== Pleurotus ostreatus Peptidase A1 domain-containing protein (PLEOSDRAFT_1089888) ==

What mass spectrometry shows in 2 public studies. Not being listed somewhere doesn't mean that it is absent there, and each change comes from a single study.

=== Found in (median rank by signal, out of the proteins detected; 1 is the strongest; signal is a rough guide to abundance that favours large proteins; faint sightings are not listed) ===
cultured cells — #2300 of 3500 (2 studies, 2200 to 2400)

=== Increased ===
Pleurotus ostreatus mycelium grown in submerged culture | xylose only vs glucose only as carbon source | 1.7× (n=2)
Pleurotus ostreatus mycelium grown in submerged culture | 30% glucose/70% xylose vs glucose only as carbon source | 1.7× (n=2)